# TGGT1_220600 – Transporter in Toxoplasma gondii

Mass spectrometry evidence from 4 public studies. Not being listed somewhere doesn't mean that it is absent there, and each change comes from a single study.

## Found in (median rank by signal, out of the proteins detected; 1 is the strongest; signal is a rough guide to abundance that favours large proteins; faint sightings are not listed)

• tachyzoites | #1500 of 4400 (3 studies, 1200 to 1500)
• cultured cells | #1300 of 2600 (1 study)

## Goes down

• iron depletion (deferoxamine) vs control, in Toxoplasma gondii GT1 tachyzoites purified from infected human foreskin fibroblast cultures: 1.5-fold (n=3)